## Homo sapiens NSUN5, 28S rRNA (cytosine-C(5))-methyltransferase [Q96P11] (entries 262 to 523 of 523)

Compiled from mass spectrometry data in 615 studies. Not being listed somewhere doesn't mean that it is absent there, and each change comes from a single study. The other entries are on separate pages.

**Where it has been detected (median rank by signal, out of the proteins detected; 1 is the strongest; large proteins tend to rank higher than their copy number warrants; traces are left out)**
- choroid plexus organoids | rank 3300 of 6300 (1 study)
- TT cells | rank 3700 of 8100 (1 study)
- AML cells | rank 3400 of 6600 (1 study)
- leukemic stem/progenitor cells | rank 3700 of 7800 (1 study)
- BJ-5ta cells | rank 3300 of 6400 (1 study)
- patient-derived tumoroids | rank 3400 of 6600 (1 study)
- DU145 cells | rank 3300 of 6200 (2 studies, 3100 to 3500)
- CD8+ CAR-T cells | rank 3400 of 6400 (1 study)
- SK-N-BE(2)-C cells | rank 2900 of 4700 (1 study)
- ARPE-19 cells | rank 3900 of 8300 (1 study)
- mobilized peripheral blood CD34+ cells | rank 3900 of 8300 (1 study)
- peripheral blood mononuclear cells | rank 3400 of 6100 (4 studies, 2400 to 3400)
- lung | rank 4300 of 9800 (2 studies, 4000 to 4600)
- KBM-7 cells | rank 3800 of 7500 (1 study)
- iPSC-derived cardiomyocyte differentiation culture | rank 2900 of 4400 (1 study)
- HEK293 Flp-In cells | rank 4000 of 8400 (1 study)
- dermal fibroblasts | rank 3400 of 5800 (2 studies, 3100 to 3600)
- embryonic stem cells | rank 3800 of 7200 (5 studies, 2000 to 3900)
- jejunal enteroids | rank 3600 of 6700 (1 study)
- induced neurons | rank 3900 of 7600 (3 studies, 3000 to 4900)
- WM239A cells | rank 3800 of 7200 (1 study)
- CD4+CCR6+ T cells | rank 3100 of 5000 (1 study)
- SKOV3-IP1 cells | rank 3500 of 6300 (1 study)
- AML blasts | rank 3400 of 5800 (2 studies, 3100 to 3800)
- Caco-2 cells (Homo sapiens with Severe acute respiratory syndrome coronavirus 2) | rank 3300 of 5200 (3 studies, 1400 to 3600)
- hTERT RPE-1 cells | rank 4000 of 7800 (2 studies, 3700 to 4300)
- THP-1 macrophages | rank 3400 of 5600 (4 studies, 2900 to 3600)
- iPSC-derived endothelial cells | rank 3700 of 6700 (1 study)
- mesenchymal stem cells | rank 4000 of 7500 (1 study)
- synovial membrane | rank 3800 of 7000 (1 study)
- Calu-3 cells | rank 4000 of 7400 (2 studies, 3200 to 4700)
- cancer-associated fibroblasts | rank 3800 of 6700 (2 studies, 3200 to 4400)
- HMC3 cells | rank 4100 of 8100 (2 studies, 3500 to 4700)
- ME-1 cells | rank 3500 of 5800 (1 study)
- pluripotent stem cells | rank 3500 of 5600 (1 study)
- A549-ACE2 cells (Homo sapiens with Severe acute respiratory syndrome coronavirus 2) | rank 3500 of 5700 (3 studies, 2600 to 3600)
- HEL cells | rank 3500 of 5500 (1 study)
- LM2 cells | rank 3900 of 7100 (1 study)
- N/TERT keratinocytes | rank 3200 of 4700 (1 study)
- colon organoids | rank 4000 of 7500 (1 study)
- Calu-3 cells (Homo sapiens with Severe acute respiratory syndrome coronavirus 2) | rank 4000 of 7400 (3 studies, 3300 to 4700)
- 143B cells | rank 3200 of 4500 (1 study)
- medulloblastoma tumor | rank 4300 of 8300 (1 study)
- IMR-90 cells | rank 4100 of 7500 (1 study)
- Ewing sarcoma xenograft tumors (Homo sapiens with Mus musculus) | rank 3500 of 5600 (1 study)
- hepatocytes | rank 3500 of 5200 (1 study)
- A549-ACE2 cells (Homo sapiens with Severe acute respiratory syndrome-related coronavirus) | rank 3600 of 5700 (1 study)
- neutrophils | rank 3400 of 5000 (1 study)
- H4 cells | rank 3500 of 5100 (1 study)
- cholangiocytes | rank 4200 of 7500 (1 study)
- UM-UC-3 cells | rank 3500 of 5200 (1 study)
- CD4+ CAR-T cells | rank 3500 of 5100 (1 study)
- lentoid bodies | rank 4500 of 8700 (1 study)
- T-REx-293 cells | rank 4100 of 7100 (2 studies, 3500 to 4700)
- BT-20 cells | rank 4400 of 8100 (1 study)
- 2-cell embryo | rank 3800 of 6100 (1 study)
- mesangial cells | rank 4100 of 6800 (1 study)
- testis | rank 3800 of 5700 (1 study)
- medulloblastoma | rank 4400 of 7700 (2 studies, 4200 to 4700)
- osteoblasts | rank 4300 of 7100 (1 study)
- Ewing sarcoma cells | rank 4400 of 7300 (1 study)
- iPSC-derived microglia | rank 4200 of 6700 (2 studies, 4100 to 4300)
- BE(2)-C cells | rank 4400 of 7400 (1 study)
- microglia | rank 4400 of 7200 (1 study)
- 1321N1 cells | rank 5400 of 11000 (1 study)
- umbilical vein endothelial cells | rank 4200 of 6500 (1 study)
- VCaP cells | rank 4100 of 6300 (2 studies, 3800 to 4500)
- SET-2 cells | rank 4100 of 5900 (1 study)
- enteroids | rank 4200 of 6300 (1 study)
- LPS141 cells | rank 4300 of 6600 (1 study)
- H441 cells | rank 4700 of 7700 (2 studies, 4000 to 5400)
- colorectal tumor | rank 4800 of 8000 (2 studies, 3400 to 6300)
- proximal tubular epithelial cells | rank 4300 of 6400 (1 study)
- ovarian tumor | rank 4900 of 8100 (2 studies, 4300 to 5600)
- iPSC-derived dopaminergic neurons | rank 5200 of 8800 (1 study)
- HFFF2 cells | rank 4600 of 6700 (1 study)
- articular chondrocytes | rank 4800 of 7200 (1 study)
- OPM-2 cells | rank 5200 of 8100 (1 study)
- iPSC-derived macrophages | rank 5500 of 9100 (1 study)
- Merkel cell carcinoma xenograft tumor (Homo sapiens with Mus musculus) | rank 6000 of 11000 (1 study)
- placenta barrier model | rank 4900 of 7200 (1 study)
- MEG-01 cells | rank 5100 of 7400 (1 study)
- head and neck squamous cell carcinoma tumor | rank 6200 of 9200 (1 study)

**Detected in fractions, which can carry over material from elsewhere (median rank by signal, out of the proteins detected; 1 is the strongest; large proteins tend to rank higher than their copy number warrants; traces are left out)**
- K562 cells, lysosomes | rank 280 of 3700 (1 study)
- HL-60 cells, nucleus | rank 390 of 1300 (1 study)
- H1299 cells, nuclear inclusions | rank 710 of 3300 (1 study)
- HCT116 cells, nucleus | rank 660 of 2700 (3 studies, 380 to 780)
- K562 cells, lysosomal insoluble fraction | rank 940 of 3600 (1 study)
- pancreatic cancer cell lines, cell surface | rank 940 of 3600 (1 study)
- HEK293 cells, Sarkosyl-soluble fraction | rank 910 of 3300 (1 study)
- HEK293 cells, chromatin | rank 1100 of 4500 (1 study)
- naive pluripotent stem cells, chromatin | rank 1200 of 5600 (1 study)
- Huh7 cells, nucleus | rank 1200 of 4200 (1 study)
- K562 cells, NP-40-soluble fraction | rank 1400 of 5400 (1 study)

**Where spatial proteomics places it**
- nucleus | U2OS cells, NCI-H1975 cells, NCI-H2009 cells, Flp-In 293 cells, THP-1 cells, CFBE41o- cells
- high-density nucleosol, including ribosome | HCC827 cells, MCF7 cells, NCI-H322 cells, U251 cells

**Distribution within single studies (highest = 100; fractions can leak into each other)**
- NB4 cells 100, PLB-985 cells 80, RS4;11 cells 80, U-937 cells 72, down to SET-2 cells 12
- SK-MEL-3 cells 100, G-361 cells 85, SH-4 cells 69, A375 cells 63, down to RPMI-7951 cells 39
- SU.86.86 cells 100, KYSE-270 cells 86, COR-L24 cells 45, TT cells 25
- induced pluripotent stem cells 100, iPSC-derived endothelial cells 22, HUVEC 5
- Jurkat cells 100, CAL-33 cells 68, HEK293T cells 46, SK-N-AS cells 20
- HCT116 cells 100, U2OS cells 44, HEK293T cells 40, RPE1 cells 28
- HuH-6 cells 100, HuH-1 cells 79, HepG2 cells 71, HLE cells 48, down to PLC/PRF/5 cells 38
- SK-MEL-2 cells 100, Jurkat cells 99, K562 cells 79, NCI-H2030 cells 74, down to BLM cells 31
- AsPC-1 cells 100, HPAC cells 22, SW1990 cells 17, MIA PaCa-2 cells 16, down to Panc 10.05 cells 5
- Huh-6 cells 100, HuH-1 cells 79, HepG2 cells 71, HLE cells 48, down to PLC/PRF/5 cells 38
- OVSAHO cells 100, IGROV1 cells 70, JHOC-5 cells 58, A2780 cells 58, down to KURAMOCHI cells 30
- NOMO-1 cells 100, K562 cells 42, MOLM-16 cells 25
- fractions of HEK293T cells: microsomes 100, whole 90, REEP5-positive ER membrane vesicles 48

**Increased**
- crude chromatin fraction of human HEK293 cells | heat shock vs control | 3.3-fold (n=3)
- crude chromatin fraction of human HEK293 cells | heat shock followed by recovery vs control | 3-fold (n=3)
- human HEK293 cells | SDHA knockout vs control | 1.7-fold (n=3)
- human HEK293 wild-type cells | hypoxia (1% O2, 1 week) vs normoxia (21% O2) | 2-fold (n=3)
- human HFF-1 foreskin fibroblasts | HCMV infection (72 h) vs mock, in wild-type cells | 1.6-fold (n=4)
- human HFF-1 foreskin fibroblasts | HCMV infection (48 h) vs mock, in ZAP knockout cells | 1.6-fold (n=4)
- human HFF-1 foreskin fibroblasts | HCMV infection (72 h) vs mock, in ZAP knockout cells | quantified only in KO HCMV 72h (n=4)
- human HT-1080 cells | NCGC-6782 (1 µM, 24 h) vs DMSO | 1.5-fold (n=4)
- human induced pluripotent stem cells 201B7 vs human dermal fibroblasts HDF1388 in culture | iPSC 201B7 vs parental dermal fibroblasts | quantified only in iPSC (n=3)
- human Ff-I01 iPSCs differentiated into hepatocyte-like cells in 2D culture | day 4 of differentiation vs day 0 iPSCs | 1.4-fold (n=2)
- human Ff-I01 iPSCs differentiated into hepatocyte-like cells in 2D culture | day 7 of differentiation vs day 0 iPSCs | 1.5-fold (n=3)
- human Jurkat T cells | activation for 6 h vs unstimulated | 1.6-fold (n=3)
- formalin-fixed paraffin-embedded liver tissue from patients with hepatocellular carcinoma | lymphocyte-rich hepatocellular carcinoma vs adjacent normal tissue | 1.8-fold (n=13)
- human MHH-ES-1 Ewing sarcoma cells with doxycycline-inducible EWSR1-FLI1 shRNA | doxycycline-induced EWSR1-FLI1 knockdown vs untreated | 5-fold (n=3)
- human RD embryonal rhabdomyosarcoma cells | STAU1 knockdown vs control | 2.3-fold (n=3)
- in vitro stimulated primary human T cells | chronic vs acute stimulation at day 8 | 1.8-fold (n=3)
- human U251 glioblastoma cells under continuous temozolomide treatment | temozolomide for 6 days vs untreated | 1.5-fold (n=5)
- human U-2 OS osteosarcoma cells | 32 °C vs 37 °C in non-silencing control cells | 1.8-fold (n=4)
- human U-2 OS osteosarcoma cells | 32 °C vs 37 °C in CPSF6 knockdown cells | 1.7-fold (n=4)
- chromatin fraction of human U2OS cells | H2O2 (60 min) vs untreated | 1.6-fold (n=4)
- human WERI-RB1 retinoblastoma cells | etoposide-resistant WERI-ETOR vs parental WERI-RB1 | 1.6-fold (n=5)

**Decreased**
- human A431 epidermoid carcinoma cells | gefitinib (48 h) vs untreated, both with control siRNA | 1.3-fold (n=3)
- human ASC/TERT1 adipose-derived mesenchymal stem cells carrying an empty vector | osteogenic induction for 14 days vs growth medium (day 0), mock control cells | 2.1-fold (n=3)
- primary B cells isolated from human peripheral blood and cultured | EBV infection (7 days) vs uninfected | 1.4-fold (n=3)
- primary B cells isolated from human peripheral blood and cultured | EBV infection (14 days) vs uninfected | 1.7-fold (n=3)
- primary B cells isolated from human peripheral blood and cultured | EBV infection (28 days) vs uninfected | 1.8-fold (n=3)
- human cerebral organoids derived from stem cells | day 120 vs day 0 of differentiation | 1.6-fold (n=4)
- 10-week cortical organoids differentiated from human induced pluripotent stem cells vs human induced pluripotent stem cells (UCLiOO017-A-1 line) | cortical organoids (IDMA medium) vs undifferentiated iPSCs | 5.2-fold (n=3)
- human cultured cell line | 17-AAG vs DMSO, in CHIP knockout cells | 1.7-fold (n=3)
- human neural stem cells differentiated in culture for 14 days vs human neural stem cells in culture | 14 days of differentiation (PBS) vs undifferentiated | 1.5-fold (n=3)
- embryoid bodies differentiated from human HS980 embryonic stem cells vs human HS980 embryonic stem cells | embryoid body differentiation vs undifferentiated stem cells | 1.4-fold (n=3)
- human HCT116 colorectal cancer cells | CSC-enriched spheroids in serum-free 3D culture vs adherent parental cells in serum-containing medium | 1.6-fold (n=3)
- human HEK293T cells | chronic heat stress 39 °C for 4 days vs 37 °C, wild type | 2.3-fold (n=3)
- human HEK293T cells | chronic heat stress 39 °C for 1 day vs 37 °C, Hsp90α knockout | 1.6-fold (n=3)
- human HEK293T cells | chronic heat stress 39 °C for 4 days vs 37 °C, Hsp90α knockout | 2.1-fold (n=3)
- human HEK293T cells | chronic heat stress 39 °C for 1 day vs 37 °C, Hsp90β knockout | 1.7-fold (n=3)
- human HEK293T cells | chronic heat stress 39 °C for 4 days vs 37 °C, Hsp90β knockout | 2-fold (n=3)
- human HFFF-TERT telomerase-immortalised foreskin fibroblasts | MVA infection (8 h) vs mock-infected | 1.7-fold (n=2)
- human HFFF-TERT telomerase-immortalised foreskin fibroblasts | MVA infection (12 h) vs mock-infected | 2.3-fold (n=2)
- human HFFF-TERT telomerase-immortalised foreskin fibroblasts | MVA infection (18 h) vs mock-infected | 2.7-fold (n=2)
- human HT-1080 fibrosarcoma cells | miR-940 overexpression vs control pre-miR transfection | 2.4-fold (n=4)
- human HT-1080 cells | PSTK knockout vs wild type, both treated with BSO | 1.7-fold (n=5)
- proliferative early-passage human IMR90 lung fibroblasts | Inflachromene (5 days) vs untreated | 1.7-fold (n=3)
- proliferative early-passage human IMR90 lung fibroblasts | DMAG-17 (3 days) vs untreated | 2.2-fold (n=3)
- induced hepatocytes differentiated from human iPSCs in culture vs human induced pluripotent stem cells | induced hepatocytes vs iPSCs, both control | 2-fold (n=5)
- human hiPSC-derived Ngn2-induced neurons vs human hiPSCs | Ngn2-induced neurons (18 days) vs hiPSCs | 5.3-fold (n=2)
- H9 human embryonic stem cells differentiating into induced neurons by NGN2 induction | day 2 vs day 0 of neuronal differentiation | 1.3-fold (n=2)
- H9 human embryonic stem cells differentiating into induced neurons by NGN2 induction | day 4 vs day 0 of neuronal differentiation | 1.4-fold (n=2)
- H9 human embryonic stem cells differentiating into induced neurons by NGN2 induction | day 6 vs day 0 of neuronal differentiation | 1.5-fold (n=2)
- H9 human embryonic stem cells differentiating into induced neurons by NGN2 induction | day 8 vs day 0 of neuronal differentiation | 1.7-fold (n=2); this study has 2 more such comparisons
- human iPSC-derived NGN2-induced glial-free excitatory neurons (igNeurons) differentiated from iPSCs | 9 days of differentiation vs undifferentiated iPSCs | 6.8-fold (n=3)
- human iPSC-derived NGN2-induced glial-free excitatory neurons (igNeurons) differentiated from iPSCs | day 40 neurons vs undifferentiated iPSCs | 17-fold (n=3)
- human iPSC-derived cells carrying doxycycline-inducible NGN2, cultured feeder-free | day 7 of neuronal induction vs undifferentiated iPSCs | 2-fold (n=3)
- human iPSC-derived cells carrying doxycycline-inducible NGN2, cultured feeder-free | day 14 of neuronal induction vs undifferentiated iPSCs | 1.7-fold (n=3)
- human iPSC-derived cardiomyocytes | day 60 vs day 5 of maturation, wild type | 2.6-fold (n=3)
- human iPSC-derived cardiomyocytes | day 60 vs day 5 of maturation, cTnC D65A mutant | 3.1-fold (n=3)
- human iPSC-derived endothelial cells vs human induced pluripotent stem cells | iPSC-derived endothelial cells (day 21) vs undifferentiated iPSCs | 4.3-fold (n=3)
- human induced pluripotent stem cells differentiated into keratinocytes in culture | day 17 of differentiation vs day 0 | 2.9-fold (n=5)
- human KOLF2.1J iPSCs differentiated into neurons in culture | day 7 of neuronal differentiation vs undifferentiated iPSCs | 1.7-fold (n=5)
- human KOLF2.1J iPSCs differentiated into neurons in culture | day 10 of neuronal differentiation vs undifferentiated iPSCs | 2.2-fold (n=5)
- human KOLF2.1J iPSCs differentiated into neurons in culture | day 14 of neuronal differentiation vs undifferentiated iPSCs | 2.6-fold (n=5)
- human KOLF2.1J iPSCs differentiated into neurons in culture | day 21 of neuronal differentiation vs undifferentiated iPSCs | 3.1-fold (n=5)
- human KOLF2.1J iPSCs differentiated into neurons in culture | day 28 of neuronal differentiation vs undifferentiated iPSCs | 3-fold (n=5)
- human NGN3-inducible iPSC-derived neurons (NGN3m line) differentiated in culture | day 3 vs day 0 of doxycycline-induced NGN3 differentiation | 1.7-fold (n=3)
- human NGN3-inducible iPSC-derived neurons (NGN3m line) differentiated in culture | day 5 vs day 0 of doxycycline-induced NGN3 differentiation | 2-fold (n=3)
- human Ff-I01 iPSCs differentiated into hepatocyte-like cells in 2D culture | day 13 of differentiation vs day 0 iPSCs | 1.6-fold (n=3)
- human Ff-I01 iPSCs differentiated into hepatocyte-like cells in 2D culture | day 17 of differentiation vs day 0 iPSCs | 1.5-fold (n=2)
- human Ff-I01 iPSCs differentiated into hepatocyte-like cells in 2D culture | day 21 of differentiation vs day 0 iPSCs | 1.7-fold (n=3)
- human K029A melanoma cells | chronic BRAF-inhibitor resistant vs parental, both DMSO-treated | 1.3-fold (n=3)
- human K562 cells with SNORD91A gene inactivated | PMA vs untreated, in SNORD91A-inactivated cells | 1.7-fold (n=4)
- NP-40-soluble proteins of human K562 cells | heat shock (0 h recovery) vs mock shock | 1.5-fold (n=3)
- NP-40-soluble proteins of human K562 cells | heat shock (1 h recovery) vs mock shock | 1.4-fold (n=3)
- NP-40-soluble proteins of human K562 cells | heat shock (2 h recovery) vs mock shock | 1.4-fold (n=3)
- NP-40-soluble proteins of human K562 cells | heat shock (3 h recovery) vs mock shock | 1.3-fold (n=3)
- lysosomes isolated by Lyso-IP from human K562 CRISPRi cells (total lysosomal extract) | ATP6V1E1 knockdown vs non-targeting control | 2.3-fold (n=3)
- fresh-frozen tumour tissue from patients with liver or bile duct cancers | hepatocellular carcinoma vs intrahepatic cholangiocarcinoma on normal liver | 5.2-fold (n=6)
- human LUHMES cells differentiated towards neurons in culture | day 15 of differentiation vs day 0, wild type | 3.3-fold (n=3)
- human MCF-7 breast cancer cells FACS-sorted from 3D spheroids | co-culture with neural progenitor cells vs spheroids alone | 2.3-fold (n=4)
- human MCF7 breast cancer cells | long-term estrogen-deprived (LTED) cells in their own estrogen-free medium vs parental cells in normal medium | 1.7-fold (n=3)
- human MCF7 breast cancer cells | long-term estrogen deprivation vs parental regular medium | 1.7-fold (n=3)
- human MDA-MB-231 breast cancer cells | palbociclib (7 days) vs DMSO, in serum-containing medium | 2.3-fold (n=2)
- human MDA-MB-231 breast cancer cells | palbociclib (7 days) vs DMSO, serum-free medium for the last 24 h | 2-fold (n=3)
- human MDA-MB-231 breast cancer cells | actinomycin D (18 h) vs untreated | 1.6-fold (n=5)
- human PANC-1 pancreatic cancer cells | RMC-7977 (168 h) vs DMSO | 1.7-fold (n=3)
- pancreatic cells differentiated in vitro from human embryonic stem cell line HUES8 | day 59 duct-like organoids vs day 13 pancreatic progenitors | 1.3-fold (n=3)
- human PaTu-8902 pancreatic cancer cells | 500 nM brequinar (7 days) vs DMSO | 1.5-fold (n=3)
- human PaTu-8902 pancreatic cancer cells | 5 uM brequinar (7 days) vs DMSO | 1.6-fold (n=3)
- human PaTu-8988T pancreatic cancer cells | 5 uM brequinar (24 h) vs DMSO | 1.5-fold (n=3)
- human PC3 prostate cancer cells vs human RWPE-1 benign prostate epithelial cells | PC3 prostate cancer cells vs benign RWPE-1 cells, both in MEM | 2.1-fold (n=3)
- primary human hepatocytes in culture | diclofenac (6 h) vs untreated | 1.6-fold (n=3)
- human ReNcell neural stem cells differentiated into neurons | day 3 vs day 0 of neuronal induction, 2D culture | 1.7-fold (n=2)
- human ReNcell neural stem cells differentiated into neurons | day 8 vs day 0 of neuronal induction, 2D culture | 2-fold (n=2)
- human ReNcell neural stem cells differentiated into neurons | day 18 vs day 0 of neuronal induction, 2D culture | 1.8-fold (n=2)
- human ReNcell neural stem cells differentiated into neurons | day 3 vs day 0 of neuronal induction, 3D culture | 1.6-fold (n=2)
- human SH-SY5Y neuroblastoma cells | FT671 vs DMSO, undifferentiated | 1.8-fold (n=3)
- human SH-SY5Y neuroblastoma cells | differentiation for 10 days vs undifferentiated, wild type | 1.9-fold (n=3)
- human SW620 colorectal cancer cells | oxaliplatin vs untreated, both with OGT knockdown | 4.9-fold (n=3)
- PMA-differentiated human THP-1 macrophages | MVA infection (12 h) vs mock-infected (12 h) | 1.4-fold (n=2)
- PMA-differentiated human THP-1 macrophages | MVA infection with cytosine arabinoside (12 h) vs mock-infected (12 h) | 1.4-fold (n=2)
- human naive pluripotent stem cells differentiated in 2D culture toward trophectoderm | 2% DMSO vs N2B27 medium without DMSO | 1.9-fold
- human WI-38 fibroblast cells | aging vs control | 1.8-fold

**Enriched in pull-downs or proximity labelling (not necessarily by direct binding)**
- anti-HA pull-downs from human A375 melanoma cells | HA-EDEM2 pull-down vs empty vector pull-down | 7.1-fold (n=3)
- anti-HA pull-downs from human A549 cells expressing HA-tagged viral proteins | HA-SARS-CoV ORF9b pull-down vs control pull-down | 3.9-fold (n=4)
- RNA pull-downs from nuclear extract of human cultured cells | modified AMANZI A RNA pull-down vs sense control RNA pull-down | 3.1-fold (n=3)
- RNA pull-downs from nuclear extract of human cultured cells | unmodified AMANZI A RNA pull-down vs sense control RNA pull-down | 3.7-fold (n=3)
- RNA pull-downs from nuclear extract of human cultured cells | AMANZI G RNA pull-down vs sense control RNA pull-down | 3.6-fold (n=3)
- streptavidin pull-downs from human cultured cells expressing BirA*-Flag fusions | PHB2-BirA*-Flag pull-down vs BirA*-Flag alone | 11-fold (n=3)
- anti-HA pull-downs from formaldehyde-crosslinked human HAP1 cells | SRBD1-HA pull-down vs parental cells without HA tag | 2.1-fold (n=4)
- streptavidin pull-downs of biotinylated nuclear proteins from human HCT116 cells | RBM42-APEX2 pull-down vs parental control without APEX2, untreated | 2.3-fold (n=3)
- streptavidin pull-downs of biotinylated nuclear proteins from human HCT116 cells | RBM42-APEX2 pull-down vs parental control without APEX2, both etoposide-treated | 2.5-fold (n=3)
- UV-crosslinked human HCT116 cells, RNA-crosslinked proteins released by targeted RNase H digestion | RNase H digestion of 28S rRNA vs no RNase H | 2.4-fold (n=5)
- UV-crosslinked human HCT116 cells, RNA-crosslinked proteins released by targeted RNase H digestion | RNase H digestion of full-length 45S rRNA vs no RNase H | 2.9-fold (n=4)
- anti-Flag pull-downs from human HEK293 cells stably expressing Flag vector or Flag-GNL3 | Flag-GNL3 pull-down vs Flag vector control pull-down | quantified only in Flag-GNL3 (n=3)
- GlcNAz click-chemistry pull-downs from human HEK293T cells | GlcNAz labeling vs no GlcNAz | 7.7-fold (n=3)
- human 293T cells | organic solvent extraction of cross-linked nucleic acid-protein complexes vs total cell lysate | 3.8-fold (n=3)
- streptavidin pull-downs of biotinylated proteins from human HEK293T cells expressing BioID-Myc constructs | BioID-Myc-EYA4 pull-down vs BioID-Myc alone | 2.5-fold (n=4)
- anti-dsRNA antibody pull-downs from RNase T1-treated human HEK293T cell lysate | K1 anti-dsRNA antibody pull-down vs control, after RNase T1 treatment | quantified only in K1 antibody (n=4)
- anti-FLAG pull-downs from human HEK293T cells co-expressing FICD and PLD3 | FICD-FLAG pull-down vs untagged FICD control | 2.3-fold (n=3)
- anti-FLAG pull-downs from human HEK293T cells | Flag-YTHDC1 pull-down vs empty vector pull-down | 5-fold (n=3)
- anti-HA pull-downs from human HT29 colorectal cancer cells with doxycycline-induced transgene | POU5F1B-HA pull-down vs GFP control | 2.1-fold (n=3)
- nuclear extract pull-downs from human MV4-11 cells expressing doxycycline-induced Menin-GFP | Menin-GFP pull-down vs control agarose beads, VTP-50469 treated cells | quantified only in VTP Menin-GFP (n=3)
- immunoprecipitates from oocyte-like cells differentiated from human H9 embryonic stem cells with BMP4 and BOLL overexpression | anti-BOLL pull-down vs IgG control pull-down | 3.4-fold (n=2)
- streptavidin pull-downs of biotinylated proteins from human RKO cells expressing TurboID-TRIM52 vs streptavidin pull-downs of biotinylated proteins from human RKO cells expressing TurboID-EGFP | TurboID-TRIM52 pull-down vs TurboID-EGFP pull-down, both with epoxomicin | 3.3-fold (n=3)
- nucleic acid affinity pull-downs from lysates of human THP-1 cells | poly(I:C) vs poly(C) | 4.5-fold (n=4)
- GFP-Trap pull-downs from human U2OS cells with doxycycline-inducible GFP-FAM111 constructs | GFP-FAM111A wild type with doxycycline vs no doxycycline | quantified only in FAM111A WT (n=3)
- anti-ARID1A co-immunoprecipitations from human UROtsa urothelial cells | ARID1A antibody pull-down vs IgG control | quantified only in ARID1A IP (n=3)

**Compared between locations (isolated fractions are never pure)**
- Homo sapiens | cancer-associated fibroblasts vs cancer cell lines | 2.5-fold lower (n=3)
- Homo sapiens CD4+ T cells | nucleus vs cytosol, resting cells | 2.8-fold higher (n=3)
- Homo sapiens | foreskin fibroblasts vs HS980 embryonic stem cells | 1.7-fold lower (n=3)
- Homo sapiens | HCT116 vs HCT15 cells, both with BSA vehicle | 2.8-fold higher (n=6)
- Homo sapiens HEK293F cells | nuclear fraction vs cytoplasmic fraction | 2.6-fold higher (n=4)
- Homo sapiens | HUVECs vs iPSCs | 20-fold lower (n=3)
- Homo sapiens | KURAMOCHI vs OVSAHO cells | 2.7-fold lower (n=6)
- Homo sapiens | KURAMOCHI vs CAOV3 cells | 1.5-fold lower (n=6)
- human neural stem cells | nucleus vs whole cell input | 1.7-fold higher (n=4)
- human neural stem cells | nucleus vs cytosol | 2-fold higher (n=4)

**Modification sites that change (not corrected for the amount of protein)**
- K144 acetylation (Q96P11): human HAP1 cells | HDAC3 knockout with catalytically inactive HDAC3 vs wild type | 1.6-fold higher (n=3)
- K155 acetylation (Q96P11): human HAP1 cells | HDAC3 knockout with catalytically inactive HDAC3 vs wild type | 1.5-fold higher (n=3)
- K249 acetylation (Q96P11): human HAP1 cells | HDAC3 knockout with catalytically inactive HDAC3 vs wild type | 1.4-fold higher (n=3)
- S167 phosphorylation (Q96P11): human OVCAR-8 ovarian cancer cells | brigatinib (2.5 µM, 24 h) vs untreated | 1.5-fold lower (n=3)
- S167 phosphorylation (Q96P11): human pancreatic ductal adenocarcinoma cells | copanlisib plus subasumstat (24 h) vs vehicle control (24 h) | 1.5-fold lower (n=3)
- S167 phosphorylation (Q96P11): human RPE-1 retinal pigment epithelial cells | kinase-dead DYRK1A(K188R)-SFB vs wild-type DYRK1A-SFB overexpression | 1.4-fold lower (n=4)
- S327 phosphorylation (Q96P11): human OVCAR5 ovarian cancer cells | cisplatin for 24 h vs untreated, V5 control cells | 1.8-fold lower (n=4)
- S327 phosphorylation (Q96P11): human OVCAR5 ovarian cancer cells | cisplatin for 24 h vs untreated, V5-CT45 cells | 2.1-fold lower (n=4)
- S327 phosphorylation (Q96P11): human PANC-1 pancreatic carcinoma cells | vvDD-IL2 vaccinia virus infection vs mock | 1.5-fold lower (n=4)
- S327 phosphorylation (Q96P11): human RPE-1 retinal pigment epithelial cells | DYRK1A(WT)-SFB overexpression vs parental | 1.6-fold lower (n=4)
- S327 phosphorylation (Q96P11): human RPE-1 retinal pigment epithelial cells | kinase-dead DYRK1A(K188R)-SFB vs wild-type DYRK1A-SFB overexpression | 1.5-fold higher (n=4)
- S327 phosphorylation (Q96P11): human skin-derived mast cells cultured from skin | SCF (8 min) vs untreated | 1.9-fold higher (n=3)
- S327 phosphorylation (Q96P11): human skin-derived mast cells cultured from skin | SCF (30 min) vs untreated | 3.3-fold higher (n=3)
- S327 phosphorylation (Q96P11): human skin-derived mast cells cultured from foreskin tissue | SCF (8 min) vs untreated | 1.9-fold higher (n=3)
- S327 phosphorylation (Q96P11): human skin-derived mast cells cultured from foreskin tissue | SCF (30 min) vs untreated | 3.3-fold higher (n=3)
- S327 phosphorylation (Q96P11): human pluripotent stem cells differentiating into cerebral organoids | 8 days vs 0 min of differentiation | 1.4-fold lower (n=4)
- T325 phosphorylation (Q96P11): human PANC-1 pancreatic carcinoma cells | vvDD-IL2 vaccinia virus infection vs mock | 1.5-fold lower (n=4)